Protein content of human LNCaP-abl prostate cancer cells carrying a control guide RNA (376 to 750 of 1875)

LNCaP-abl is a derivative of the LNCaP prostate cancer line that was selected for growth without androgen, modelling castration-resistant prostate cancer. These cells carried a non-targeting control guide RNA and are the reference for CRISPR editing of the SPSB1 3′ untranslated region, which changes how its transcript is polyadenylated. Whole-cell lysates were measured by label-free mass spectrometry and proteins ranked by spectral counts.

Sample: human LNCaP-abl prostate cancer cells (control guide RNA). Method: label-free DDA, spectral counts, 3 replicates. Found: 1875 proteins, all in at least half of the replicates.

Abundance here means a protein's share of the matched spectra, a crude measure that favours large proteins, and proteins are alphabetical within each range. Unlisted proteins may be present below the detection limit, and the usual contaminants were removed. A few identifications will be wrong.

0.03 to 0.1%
• A0A590UK80, Lethal(3)malignant brain tumor-like protein 1
• ABCF1, ATP-binding cassette sub-family F member 1
• ACAT1, Acetyl-CoA acetyltransferase, mitochondrial
• ACAT2, Acetyl-CoA acetyltransferase, cytosolic
• ACIN1, Apoptotic chromatin condensation inducer in the nucleus
• ACO2, Aconitate hydratase, mitochondrial
• ACOT7, Cytosolic acyl coenzyme A thioester hydrolase
• ACTN1, F-actin cross-linking protein
• ACTR1A, Alpha-centractin
• ACTR2, Actin-related protein 2
• ACTR3, Actin-related protein 3
• ADSL, Adenylosuccinate lyase
• AHSA1, Activator of 90 kDa heat shock protein ATPase homolog 1
• AIMP1, Aminoacyl tRNA synthase complex-interacting multifunctional protein 1
• AKR7A2, Aflatoxin B1 aldehyde reductase member 2
• ALDH9A1, 4-trimethylaminobutyraldehyde dehydrogenase
• ALYREF, THO complex subunit 4
• ANP32B, Acidic leucine-rich nuclear phosphoprotein 32 family member B
• ANXA1, Annexin A1
• ANXA11, Annexin A11
• ANXA7, Annexin A7
• AP1B1, AP-1 complex subunit beta-1
• APEX1, DNA repair nuclease/redox regulator APEX1
• APMAP, Adipocyte plasma membrane-associated protein
• APRT, Adenine phosphoribosyltransferase
• ARCN1, Coatomer subunit delta
• ARF3, ADP-ribosylation factor 3
• ARHGDIA, Rho GDP-dissociation inhibitor 1
• ATP1B3, Sodium/potassium-transporting ATPase subunit beta-3
• ATP5F1C, ATP synthase F(1) complex subunit gamma, mitochondrial
• ATP5PB, ATP synthase peripheral stalk subunit b, mitochondrial
• ATP5PD, ATP synthase peripheral stalk subunit d, mitochondrial
• ATP5PO, ATP synthase peripheral stalk subunit OSCP, mitochondrial
• ATP6V1A, V-type proton ATPase catalytic subunit A
• ATP6V1B2, V-type proton ATPase subunit B, brain isoform
• BCLAF1, Bcl-2-associated transcription factor 1
• BLMH, Bleomycin hydrolase
• BPNT1, 3'(2'),5'-bisphosphate nucleotidase 1
• BRIX1, Ribosome biogenesis protein BRX1 homolog
• BSG, Basigin
• BUB3, Mitotic checkpoint protein BUB3
• BZW1, eIF5-mimic protein 2
• CAPZA1, F-actin-capping protein subunit alpha-1
• CAPZB, F-actin-capping protein subunit beta
• CBX3, Chromobox protein homolog 3
• CCAR2, Cell cycle and apoptosis regulator protein 2
• CDC37, Hsp90 co-chaperone Cdc37
• CDC5L, Cell division cycle 5-like protein
• CHCHD3, Coiled-coil-helix-coiled-coil-helix domain containing 3
• CHORDC1, Cysteine and histidine-rich domain-containing protein 1
• CKMT1A, Creatine kinase U-type, mitochondrial
• CLIC1, Chloride intracellular channel protein 1
• CLIC4, Chloride intracellular channel protein 4
• CNN3, Calponin-3
• CNP, 2',3'-cyclic-nucleotide 3'-phosphodiesterase
• COPB1, Coatomer subunit beta
• COPG1, Coatomer subunit gamma-1
• COPS2, COP9 signalosome complex subunit 2
• COPS4, COP9 signalosome complex subunit 4
• COX4I1, Cytochrome c oxidase subunit 4 isoform 1, mitochondrial
• CPNE3, Copine-3
• CSNK2A1, Casein kinase II subunit alpha
• CSNK2B, Casein kinase II subunit beta
• CSTB, Cystatin-B
• CTNNA1, Catenin alpha-1
• CTNNBL1, Beta-catenin-like protein 1
• CTPS1, CTP synthase 1
• CTTN, Src substrate cortactin
• CYB5R3, cytochrome-b5 reductase
• CYCS, Cytochrome c
• DARS2, Aspartate--tRNA ligase, mitochondrial
• DCTN1, Dynactin subunit 1
• DCTN2, Dynactin subunit 2
• DDT, D-dopachrome decarboxylase
• DDX1, ATP-dependent RNA helicase DDX1
• DDX18, ATP-dependent RNA helicase DDX18
• DDX19A, ATP-dependent RNA helicase DDX19A
• DDX46, Probable ATP-dependent RNA helicase DDX46
• DDX6, Probable ATP-dependent RNA helicase DDX6
• DFFA, DNA fragmentation factor subunit alpha
• DIAPH1, Protein diaphanous homolog 1
• DKC1, H/ACA ribonucleoprotein complex subunit DKC1
• DLAT, Dihydrolipoyllysine-residue acetyltransferase component of pyruvate dehydrogenase complex, mitochondrial
• DLST, Dihydrolipoyllysine-residue succinyltransferase component of 2-oxoglutarate dehydrogenase complex, mitochondrial
• DNAJA1, DnaJ homolog subfamily A member 1
• DNAJB1, DnaJ homolog subfamily B member 1
• DNAJC8, DnaJ homolog subfamily C member 8
• DNM2, Dynamin-2
• DPYSL2, Dihydropyrimidinase-related protein 2
• DPYSL3, Dihydropyrimidinase-related protein 3
• DSTN, Destrin
• DYNLL1, Dynein light chain 1, cytoplasmic
• ECH1, Delta(3,5)-Delta(2,4)-dienoyl-CoA isomerase, mitochondrial
• ECHS1, Enoyl-CoA hydratase, mitochondrial
• EEF1B2, Elongation factor 1-beta
• EIF2S2, Eukaryotic translation initiation factor 2 subunit 2
• EIF3D, Eukaryotic translation initiation factor 3 subunit D
• EIF3E, Eukaryotic translation initiation factor 3 subunit E
• EIF3F, Eukaryotic translation initiation factor 3 subunit F
• EIF3H, Eukaryotic translation initiation factor 3 subunit H
• EIF3I, Eukaryotic translation initiation factor 3 subunit I
• EIF3L, Eukaryotic translation initiation factor 3 subunit L
• EIF4B, Eukaryotic translation initiation factor 4B
• EIF4G2, Eukaryotic translation initiation factor 4 gamma 2
• EIF4H, Eukaryotic translation initiation factor 4H
• EIF5, Eukaryotic translation initiation factor 5
• EIF5B, Eukaryotic translation initiation factor 5B
• EPB41L2, Erythrocyte membrane protein band 4.1 like 2
• ERH, Enhancer of rudimentary homolog
• ERP29, Endoplasmic reticulum resident protein 29
• ESD, S-formylglutathione hydrolase
• ETF1, Eukaryotic peptide chain release factor subunit 1
• ETFA, Electron transfer flavoprotein subunit alpha
• EWSR1, RNA-binding protein EWS
• FABP5, Fatty acid-binding protein 5
• FAF2, FAS-associated factor 2
• FARSA, Phenylalanine--tRNA ligase alpha subunit
• FSCN1, Fascin
• FUBP3, Far upstream element-binding protein 3
• FUS, RNA-binding protein FUS
• G6PD, Glucose-6-phosphate 1-dehydrogenase
• GATD3, Glutamine amidotransferase-like class 1 domain-containing protein 3, mitochondrial
• GDI1, Rab GDP dissociation inhibitor alpha
• GFPT1, Glutamine--fructose-6-phosphate aminotransferase [isomerizing] 1
• GLOD4, Glyoxalase domain-containing protein 4
• GLRX3, Glutaredoxin-3
• GMPS, GMP synthase [glutamine-hydrolyzing]
• GNB1, Guanine nucleotide-binding protein G(I)/G(S)/G(T) subunit beta-1
• GSPT1, Eukaryotic peptide chain release factor GTP-binding subunit ERF3A
• GSS, Glutathione synthetase
• GTF2I, General transcription factor II-I
• GTPBP4, GTP-binding protein 4
• H1-0, Histone H1.0
• H1-10, Histone H1.10
• H1-2, Histone H1.2
• H2AC18, Histone H2A type 2-A
• H2BC11, Histone H2B type 1-J
• H3BNC9, Cytoplasmic polyadenylation element-binding protein 1
• HADH, Hydroxyacyl-coenzyme A dehydrogenase, mitochondrial
• HADHB, Trifunctional enzyme subunit beta, mitochondrial
• HARS1, Histidine--tRNA ligase, cytoplasmic
• HDGF, Heparin binding growth factor
• HDLBP, Vigilin
• HINT1, Adenosine 5'-monophosphoramidase HINT1
• HMGB3, High mobility group protein B3
• HMGN2, Non-histone chromosomal protein HMG-17
• HNRNPA0, Heterogeneous nuclear ribonucleoprotein A0
• HNRNPH3, Heterogeneous nuclear ribonucleoprotein H3
• HNRNPUL1, Heterogeneous nuclear ribonucleoprotein U-like protein 1
• HNRNPUL2, Heterogeneous nuclear ribonucleoprotein U-like protein 2
• HP1BP3, Heterochromatin protein 1-binding protein 3
• HPRT1, Hypoxanthine-guanine phosphoribosyltransferase
• HSD17B12, Very-long-chain 3-oxoacyl-CoA reductase
• HSPA4L, Heat shock 70 kDa protein 4L
• HUWE1, E3 ubiquitin-protein ligase HUWE1
• HYOU1, Hypoxia up-regulated protein 1
• IARS2, Isoleucine--tRNA ligase, mitochondrial
• IDH1, Isocitrate dehydrogenase [NADP] cytoplasmic
• IDH3A, Isocitrate dehydrogenase [NAD] subunit alpha, mitochondrial
• IDH3B, Isocitrate dehydrogenase
• IGF2BP3, Insulin-like growth factor 2 mRNA-binding protein 3
• IPO7, Importin-7
• KIF11, Kinesin-like protein KIF11
• KPNA2, Importin subunit alpha
• LASP1, LIM and SH3 domain protein 1
• LBR, Delta(14)-sterol reductase LBR
• LETM1, Mitochondrial proton/calcium exchanger protein
• LRRC47, Leucine-rich repeat-containing protein 47
• LRRC59, Leucine-rich repeat-containing protein 59
• MAGED2, Melanoma-associated antigen D2
• MAPK1, Mitogen-activated protein kinase 1
• MAPRE1, Microtubule-associated protein RP/EB family member 1
• MAT2A, S-adenosylmethionine synthase isoform type-2
• MIF, Macrophage migration inhibitory factor
• MKI67, Proliferation marker protein Ki-67
• MSH2, DNA mismatch repair protein Msh2
• MTCH2, Mitochondrial carrier homolog 2
• MTREX, Exosome RNA helicase MTR4
• MYL6, Myosin light chain 6
• NAA10, N-alpha-acetyltransferase 10
• NAMPT, Nicotinamide phosphoribosyltransferase
• NANS, N-acetylneuraminate-9-phosphate synthase
• NAP1L1, Nucleosome assembly protein 1-like 1
• NAP1L4, Nucleosome assembly protein 1-like 4
• NARS1, Asparagine--tRNA ligase, cytoplasmic
• NAT10, RNA cytidine acetyltransferase
• NAXE, NAD(P)H-hydrate epimerase
• NMT1, Glycylpeptide N-tetradecanoyltransferase 1
• NNT, NAD(P) transhydrogenase, mitochondrial
• NOP58, Nucleolar protein 58
• NSF, Vesicle-fusing ATPase
• NSFL1C, NSFL1 cofactor p47
• NUDC, Nuclear migration protein nudC
• NUDT21, Cleavage and polyadenylation specificity factor subunit 5
• NUDT5, ADP-sugar pyrophosphatase
• NUP210, Nuclear pore membrane glycoprotein 210
• NUP93, Nuclear pore complex protein Nup93
• OAT, Ornithine aminotransferase, mitochondrial
• OLA1, Obg-like ATPase 1
• OTUB1, Ubiquitin thioesterase OTUB1
• PABPC4, Polyadenylate-binding protein 4
• PAFAH1B1, Platelet-activating factor acetylhydrolase IB subunit alpha
• PCBP2, Poly(rC)-binding protein 2
• PCK2, Phosphoenolpyruvate carboxykinase [GTP], mitochondrial
• PCMT1, Protein-L-isoaspartate(D-aspartate) O-methyltransferase
• PDCD5, Programmed cell death protein 5
• PDLIM1, PDZ and LIM domain protein 1
• PFAS, Phosphoribosylformylglycinamidine synthase
• PGLS, 6-phosphogluconolactonase
• PLIN3, Perilipin-3
• PNN, Pinin
• PNP, Purine nucleoside phosphorylase
• PPA1, Inorganic pyrophosphatase
• PPID, Peptidyl-prolyl cis-trans isomerase D
• PPIF, Peptidyl-prolyl cis-trans isomerase F, mitochondrial
• PPIH, Peptidyl-prolyl cis-trans isomerase H
• PPP1CA, Serine/threonine-protein phosphatase PP1-alpha catalytic subunit
• PPP1CB, Serine/threonine-protein phosphatase PP1-beta catalytic subunit
• PPP2CA, Serine/threonine-protein phosphatase
• PRDX4, Peroxiredoxin-4
• PRDX5, Peroxiredoxin-5, mitochondrial
• PRKAR2A, cAMP-dependent protein kinase type II-alpha regulatory subunit
• PRMT5, Protein arginine N-methyltransferase 5
• PRPF40A, Pre-mRNA-processing factor 40 homolog A
• PRPS1, Ribose-phosphate pyrophosphokinase 1
• PRPSAP2, Phosphoribosyl pyrophosphate synthase-associated protein 2
• PSMA2, Proteasome subunit alpha type-2
• PSMA3, Proteasome subunit alpha type-3
• PSMA4, Proteasome subunit alpha type-4
• PSMA5, Proteasome subunit alpha type-5
• PSMA7, Proteasome subunit alpha type-7
• PSMB1, Proteasome subunit beta type-1
• PSMB2, Proteasome subunit beta type-2
• PSMB5, Proteasome subunit beta type-5
• PSMC1, 26S proteasome regulatory subunit 4
• PSMC3, 26S proteasome regulatory subunit 6A
• PSMC5, 26S proteasome regulatory subunit 8
• PSMD12, 26S proteasome non-ATPase regulatory subunit 12
• PSMD13, 26S proteasome non-ATPase regulatory subunit 13
• PSMD4, 26S proteasome non-ATPase regulatory subunit 4
• PSMD7, 26S proteasome non-ATPase regulatory subunit 7
• PSME3, Proteasome activator complex subunit 3
• PTGES3, Prostaglandin E synthase 3
• PUF60, Poly(U)-binding-splicing factor PUF60
• PYCR1, Pyrroline-5-carboxylate reductase 1, mitochondrial
• PYCR2, Pyrroline-5-carboxylate reductase 2
• RAB11B, Ras-related protein Rab-11B
• RAB2A, Ras-related protein Rab-2A
• RAB7A, Ras-related protein Rab-7a
• RAC1, small monomeric GTPase
• RAD23B, UV excision repair protein RAD23 homolog B
• RAE1, mRNA export factor RAE1
• RALY, RNA-binding protein Raly
• RANBP2, E3 SUMO-protein ligase RanBP2
• RANGAP1, Ran GTPase-activating protein 1
• RAP1B, Ras-related protein Rap-1b
• RBBP4, Histone-binding protein RBBP4
• RBBP7, Histone-binding protein RBBP7
• RBM12, RNA-binding protein 12
• RBM39, RNA-binding protein 39
• RBM4, RNA-binding protein 4
• RCC1, Regulator of chromosome condensation
• RDX, Radixin
• RFC4, Replication factor C subunit 4
• RFC5, Replication factor C subunit 5
• RHOA, Transforming protein RhoA
• RNH1, Ribonuclease inhibitor
• RPL11, Large ribosomal subunit protein uL5
• RPL12, Large ribosomal subunit protein uL11
• RPL19, Ribosomal protein L19
• RPL21, Large ribosomal subunit protein eL21
• RPL22, Large ribosomal subunit protein eL22
• RPL23, Large ribosomal subunit protein uL14
• RPL24, Large ribosomal subunit protein eL24
• RPL27A, Large ribosomal subunit protein uL15
• RPL28, Large ribosomal subunit protein eL28
• RPL30, Large ribosomal subunit protein eL30
• RPL31, Large ribosomal subunit protein eL31
• RPL32, Ribosomal protein L32
• RPL34, Large ribosomal subunit protein eL34
• RPL35, Large ribosomal subunit protein uL29
• RPL36, Large ribosomal subunit protein eL36
• RPL36A, Ribosomal protein L36a
• RPL38, Large ribosomal subunit protein eL38
• RPL9, Large ribosomal subunit protein uL6
• RPS10, Small ribosomal subunit protein eS10
• RPS12, Small ribosomal subunit protein eS12
• RPS15A, Small ribosomal subunit protein uS8
• RPS20, Small ribosomal subunit protein uS10
• RPS21, Small ribosomal subunit protein eS21
• RPS25, Small ribosomal subunit protein eS25
• RPS26, Small ribosomal subunit protein eS26
• RPS27, Small ribosomal subunit protein eS27
• RPS28, Small ribosomal subunit protein eS28
• RRP12, RRP12-like protein
• RTCB, RNA-splicing ligase RtcB homolog
• S100A11, Protein S100-A11
• SAFB, Scaffold attachment factor B1
• SAP18, Histone deacetylase complex subunit SAP18
• SARS1, Serine--tRNA ligase, cytoplasmic
• SCP2, Sterol carrier protein 2
• SDHA, Succinate dehydrogenase [ubiquinone] flavoprotein subunit, mitochondrial
• SEC22B, Vesicle-trafficking protein SEC22b
• SEC23A, Protein transport protein Sec23A
• SEC24C, Protein transport protein Sec24C
• SEPTIN11, Septin
• SEPTIN2, Septin-2
• SEPTIN7, Septin
• SEPTIN9, Septin-9
• SERPINB6, Serpin B6
• SET, Protein SET
• SF1, Splicing factor 1
• SF3A3, Splicing factor 3A subunit 3
• SFXN1, Sideroflexin-1
• SGTA, Small glutamine-rich tetratricopeptide repeat-containing protein alpha
• SLC25A11, Mitochondrial 2-oxoglutarate/malate carrier protein
• SLC3A2, Amino acid transporter heavy chain SLC3A2
• SMC2, Structural maintenance of chromosomes protein 2
• SMU1, WD40 repeat-containing protein SMU1
• SNRPA, U1 small nuclear ribonucleoprotein A
• SNRPA1, U2 small nuclear ribonucleoprotein A'
• SNRPD2, Small nuclear ribonucleoprotein Sm D2
• SNRPN, Small nuclear ribonucleoprotein-associated protein N
• SNU13, NHP2-like protein 1
• SNX2, Sorting nexin-2
• SRM, Spermidine synthase
• SRP14, Signal recognition particle 14 kDa protein
• SRP68, Signal recognition particle subunit SRP68
• SRP72, Signal recognition particle subunit SRP72
• SRRM2, Serine/arginine repetitive matrix protein 2
• SRSF2, Serine/arginine-rich splicing factor 2
• SRSF7, Serine/arginine-rich splicing factor 7
• SRSF9, Serine/arginine-rich splicing factor 9
• STRAP, Serine-threonine kinase receptor-associated protein
• SUB1, Activated RNA polymerase II transcriptional coactivator p15
• SUMO2, Small ubiquitin-related modifier 2
• TARDBP, TAR DNA-binding protein 43
• TBCA, Tubulin-specific chaperone A
• TCEA1, Transcription elongation factor A protein 1
• TFAM, Transcription factor A, mitochondrial
• TFRC, Transferrin receptor protein 1
• THRAP3, Thyroid hormone receptor-associated protein 3
• TMED10, Transmembrane emp24 domain-containing protein 10
• TNPO1, Transportin-1
• TOMM40, Mitochondrial import receptor subunit TOM40 homolog
• TOMM70, Mitochondrial import receptor subunit TOM70
• TP53, Cellular tumor antigen p53
• TPM3, Tropomyosin alpha-3 chain
• TPT1, Translationally-controlled tumor protein
• TRA2B, Transformer-2 protein homolog beta
• TTLL12, Tubulin--tyrosine ligase-like protein 12
• TUBB2B, Tubulin beta-2B chain
• TUBB4B, Tubulin beta-4B chain
• TXNDC5, Thioredoxin domain-containing protein 5
• U2AF1, Splicing factor U2AF 35 kDa subunit
• U2AF2, Splicing factor U2AF 65 kDa subunit
• UBA2, SUMO-activating enzyme subunit 2
• UBE2M, NEDD8-conjugating enzyme Ubc12
• UBE2N, Ubiquitin-conjugating enzyme E2 N
• UBE2V1, Ubiquitin-conjugating enzyme E2 variant 1
• UPF1, Regulator of nonsense transcripts 1
• USO1, General vesicular transport factor p115
• USP5, Ubiquitin carboxyl-terminal hydrolase 5
• USP7, Ubiquitin carboxyl-terminal hydrolase 7
• VAPA, Vesicle-associated membrane protein-associated protein A
• VAPB, Vesicle-associated membrane protein-associated protein B/C
• VAT1, Synaptic vesicle membrane protein VAT-1 homolog
• VDAC3, Non-selective voltage-gated ion channel VDAC3
• VPS35, Vacuolar protein sorting-associated protein 35
• WDR1, WD repeat domain 1
• XRN2, 5'-3' exoribonuclease 2
• YWHAG, 14-3-3 protein gamma
• YWHAH, 14-3-3 protein eta
• YWHAQ, 14-3-3 protein theta
• ZNF326, DBIRD complex subunit ZNF326